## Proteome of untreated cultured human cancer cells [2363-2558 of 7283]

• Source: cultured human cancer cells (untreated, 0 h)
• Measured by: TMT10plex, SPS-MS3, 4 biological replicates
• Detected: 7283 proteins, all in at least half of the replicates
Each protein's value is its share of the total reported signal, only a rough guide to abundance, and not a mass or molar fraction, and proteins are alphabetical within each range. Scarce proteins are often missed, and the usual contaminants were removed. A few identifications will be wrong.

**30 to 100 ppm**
Golgi resident protein GCP60 (ACBD3); Low molecular weight phosphotyrosine protein phosphatase (ACP1); Protein argonaute-2 (AGO2); Alpha-1,3/1,6-mannosyltransferase ALG2 (ALG2); Ankyrin repeat and SAM domain-containing protein 1A (ANKS1A); ADP-ribosylation factor GTPase-activating protein 2 (ARFGAP2); AT-rich interactive domain-containing protein 3A (ARID3A); ARL14 effector protein (ARL14EP); ADP-ribosylation factor-like protein 6-interacting protein 4 (ARL6IP4); Arpin (ARPIN); Activating signal cointegrator 1 complex subunit 2 (ASCC2); Argininosuccinate lyase (ASL); Probable bifunctional dTTP/UTP pyrophosphatase/methyltransferase protein (ASMTL); V-type proton ATPase subunit C 1 (ATP6V1C1); Transcriptional regulator ATRX (ATRX); BAG family molecular chaperone regulator 3 (BAG3); BAR/IMD domain-containing adapter protein 2-like 1 (BAIAP2L1); Protein BUD31 homolog (BUD31); Bystin (BYSL); Calmodulin-regulated spectrin-associated protein 2 (CAMSAP2); Peripheral plasma membrane protein CASK (CASK); Vacuolar fusion protein CCZ1 homolog B (CCZ1B/CCZ1); Translation initiation factor eIF2 assembly protein (CDC123); Hsp90 co-chaperone Cdc37 (CDC37).
Chitinase domain-containing protein 1 (CHID1); Charged multivesicular body protein 1b (CHMP1B); Charged multivesicular body protein 2b (CHMP2B); Anamorsin (CIAPIN1); Cyclin-dependent kinases regulatory subunit 1 (CKS1B); Claspin (CLSPN); Carboxymethylenebutenolidase homolog (CMBL); Calponin-1 (CNN1); Casein kinase II subunit alpha' (CSNK2A2); Probable ATP-dependent RNA helicase DDX49 (DDX49); 2-oxoadipate dehydrogenase complex component E1 (DHTKD1); Pre-mRNA-splicing factor ATP-dependent RNA helicase DHX16 (DHX16); Protein diaphanous homolog 3 (DIAPH3); Deoxyhypusine hydroxylase (DOHH); Delta(3,5)-Delta(2,4)-dienoyl-CoA isomerase, mitochondrial (ECH1); Erythroid differentiation-related factor 1 (EDRF1); Translation initiation factor eIF2B subunit alpha (EIF2B1); ER membrane protein complex subunit 2 (EMC2); Ephrin type-A receptor 7 (EPHA7); Erlin-1 (ERLIN1); Protein FAM114A2 (FAM114A2); F-BAR domain only protein 2 (FCHO2); Adrenodoxin, mitochondrial (FDX1); Ferrochelatase, mitochondrial (FECH).
FH1/FH2 domain-containing protein 1 (FHOD1); Fragile X messenger ribonucleoprotein 1 (FMR1); GDP-fucose protein O-fucosyltransferase 4 (FUT11); Rab GDP dissociation inhibitor alpha (GDI1); Alpha-galactosidase A (GLA); mRNA export factor GLE1 (GLE1); Mannose-1-phosphate guanylyltransferase regulatory subunit alpha (GMPPA); Golgi phosphoprotein 3-like (GOLPH3L); Glycogen synthase kinase-3 beta (GSK3B); Glutathione S-transferase Mu 1 (GSTM1); General transcription factor IIE subunit 1 (GTF2E1); General transcription factor IIH subunit 1 (GTF2H1); 5-taurinomethyluridine-[tRNA] synthase subunit GTPB3, mitochondrial (GTPBP3); 3-hydroxyisobutyrate dehydrogenase, mitochondrial (HIBADH); Hippocalcin-like protein 1 (HPCAL1/HPCA/NCALD); Huntingtin (HTT); NF-kappa-B essential modulator (IKBKG); U3 small nucleolar ribonucleoprotein protein IMP4 (IMP4); Integrator complex subunit 14 (INTS14); Junctional adhesion molecule C (JAM3); Kinesin-like protein KIF1C (KIF1C); Kinetochore-associated protein 1 (KNTC1); Importin subunit alpha-7 (KPNA6); Laminin subunit alpha-5 (LAMA5).
Ragulator complex protein LAMTOR5 (LAMTOR5); La-related protein 4 (LARP4); Inner nuclear membrane protein Man1 (LEMD3); Leucine-rich repeat-containing protein 42 (LRRC42); E3 ubiquitin-protein ligase LRSAM1 (LRSAM1); U6 snRNA-associated Sm-like protein LSm6 (LSM6); Protein LTV1 homolog (LTV1); MAP kinase-activated protein kinase 3 (MAPKAPK3); Malignant T-cell-amplified sequence 1 (MCTS1); ATPase MORC2 (MORC2); MORC family CW-type zinc finger protein 3 (MORC3); Mannose-6-phosphate isomerase (MPI); 3-mercaptopyruvate sulfurtransferase (MPST); Large ribosomal subunit protein uL15m (MRPL15); Large ribosomal subunit protein bL19m (MRPL19); Small ribosomal subunit protein uS17m (MRPS17); Small ribosomal subunit protein bS6m (MRPS6); Translation initiation factor IF-2, mitochondrial (MTIF2); Cytoplasmic protein NCK2 (NCK2); NADH dehydrogenase [ubiquinone] 1 alpha subcomplex subunit 10, mitochondrial (NDUFA10); NADH dehydrogenase [ubiquinone] 1 alpha subcomplex subunit 5 (NDUFA5); NADH dehydrogenase [ubiquinone] flavoprotein 2, mitochondrial (NDUFV2); Nebulette (NEBL); E3 ubiquitin-protein ligase NEDD4 (NEDD4).
Negative elongation factor B (NELFB); Nidogen-1 (NID1); NIF3-like protein 1 (NIF3L1); Nucleolar protein 8 (NOL8); Non-structural maintenance of chromosomes element 1 homolog (NSMCE1); 5'(3')-deoxyribonucleotidase, cytosolic type (NT5C); Nucleoporin NUP35 (NUP35); ADP-ribose glycohydrolase OARD1 (OARD1); Obscurin-like protein 1 (OBSL1); Protein odr-4 homolog (ODR4); Origin recognition complex subunit 4 (ORC4); Oxysterol-binding protein-related protein 8 (OSBPL8); Ubiquitin thioesterase otulin (OTULIN); Protein kinase C and casein kinase substrate in neurons protein 3 (PACSIN3); Palladin (PALLD); Propionyl-CoA carboxylase alpha chain, mitochondrial (PCCA); Prefoldin subunit 4 (PFDN4); Phosphatidylinositol 3-kinase catalytic subunit type 3 (PIK3C3); Phosphatidylinositol transfer protein alpha isoform (PITPNA); Putative phospholipase B-like 2 (PLBD2); Phosphomannomutase 2 (PMM2); Protein O-glucosyltransferase 1 (POGLUT1); Peptidyl-prolyl cis-trans isomerase F, mitochondrial (PPIF); Protein phosphatase methylesterase 1 (PPME1).
Protein phosphatase inhibitor 2 (PPP1R2/PPP1R2B); Protein phosphatase 1 regulatory subunit 21 (PPP1R21); Serine/threonine-protein phosphatase 2A 56 kDa regulatory subunit delta isoform (PPP2R5D); Peptidylprolyl isomerase domain and WD repeat-containing protein 1 (PPWD1); Proline-rich protein PRCC (PRCC); PR domain zinc finger protein 8 (PRDM8); Protein kinase C iota type (PRKCI); Proteasome subunit beta type-5 (PSMB5); Inactive tyrosine-protein kinase 7 (PTK7); Tyrosine-protein phosphatase non-receptor type 12 (PTPN12); Tyrosine-protein phosphatase non-receptor type 13 (PTPN13); Periodic tryptophan protein 2 homolog (PWP2); Ras-related protein Rab-4A (RAB4A); E3 ubiquitin-protein ligase RAD18 (RAD18); Retinoic acid-induced protein 1 (RAI1); RNA-binding protein 5 (RBM5); Retinol dehydrogenase 11 (RDH11); Regulator of microtubule dynamics protein 1 (RMDN1); E3 ubiquitin-protein ligase RNF31 (RNF31); Ribonuclease P protein subunit p25 (RPP25); Active regulator of SIRT1 (RPS19BP1); NAD(P)H oxidoreductase RTN4IP1, mitochondrial (RTN4IP1); Protein Smaug homolog 2 (SAMD4B); Sex comb on midleg-like protein 2 (SCML2).
Protein transport protein Sec24C (SEC24C); Actin-histidine N-methyltransferase (SETD3); SH3 domain-containing kinase-binding protein 1 (SH3KBP1); Serine hydroxymethyltransferase, cytosolic (SHMT1); Sedoheptulokinase (SHPK); SIN3-HDAC complex-associated factor (SINHCAF); Superkiller complex protein 2 (SKIC2); Electrogenic aspartate/glutamate antiporter SLC25A13, mitochondrial (SLC25A13); SWI/SNF-related matrix-associated actin-dependent regulator of chromatin subfamily E member 1 (SMARCE1); U1 small nuclear ribonucleoprotein A (SNRPA); Sorting nexin-3 (SNX3); Signal peptidase complex subunit 2 (SPCS2); Protein sprouty homolog 4 (SPRY4); Signal recognition particle receptor subunit beta (SRPRB); Stromal interaction molecule 1 (STIM1); Serine/threonine-protein kinase 24 (STK24); SUN domain-containing protein 1 (SUN1); Nesprin-2 (SYNE2); Serine/threonine-protein kinase TAO1 (TAOK1); TBC1 domain family member 15 (TBC1D15); FAST kinase domain-containing protein 4 (TBRG4); Transcription elongation factor A protein-like 4 (TCEAL4); Dimethyladenosine transferase 2, mitochondrial (TFB2M); Thymocyte nuclear protein 1 (THYN1).
Translation machinery-associated protein 7 (TMA7); Transportin-3 (TNPO3); Torsin-1A-interacting protein 1 (TOR1AIP1); Tumor protein D54 (TPD52L2); tRNA (guanine(37)-N(1))-methyltransferase (TRMT5); Tubulin--tyrosine ligase-like protein 12 (TTLL12); Thioredoxin-like protein 4A (TXNL4A); Ubiquitin-conjugating enzyme E2 D2 (UBE2D2); Ubiquitin-conjugating enzyme E2 K (UBE2K); Ubiquitin-conjugating enzyme E2 R2 (UBE2R2); UBX domain-containing protein 7 (UBXN7); Ubiquitin carboxyl-terminal hydrolase 22 (USP22); U3 small nucleolar RNA-associated protein 6 homolog (UTP6); Non-selective voltage-gated ion channel VDAC3 (VDAC3); Vacuolar protein sorting-associated protein 26A (VPS26A); Vacuolar protein sorting-associated protein 45 (VPS45); WD repeat-containing protein 70 (WDR70); WD repeat-containing protein 82 (WDR82); ATP-dependent zinc metalloprotease YME1L1 (YME1L1); YTH domain-containing family protein 3 (YTHDF3); Zinc finger CCCH-type antiviral protein 1-like (ZC3HAV1L); Zinc finger C3HC-type protein 1 (ZC3HC1); Zinc finger matrin-type protein 2 (ZMAT2); Zinc finger protein 217 (ZNF217).
Zinc finger protein 281 (ZNF281); DBIRD complex subunit ZNF326 (ZNF326); Zinc finger protein 330 (ZNF330); Zinc finger protein 48 (ZNF48).